== Peptidoglycan-N-acetylmuramic acid deacetylase PdaC (pdaC) in Bacillus subtilis ==

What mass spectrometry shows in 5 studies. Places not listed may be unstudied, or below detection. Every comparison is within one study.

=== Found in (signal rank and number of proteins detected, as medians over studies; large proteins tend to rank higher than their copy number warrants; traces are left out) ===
  pellicle biofilm: rank 920 of 2500 (1 study)
  cultured cells: rank 780 of 1800 (4 studies, 390 to 1200)

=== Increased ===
  ymcA deletion vs wild type, late exponential phase [Bacillus subtilis 168 cells grown in LB]: 2-fold (n=4)

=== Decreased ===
  32 h vs 8 h of biofilm growth [pellicle biofilm of Bacillus subtilis NCIB 3610]: 1.5-fold (n=3)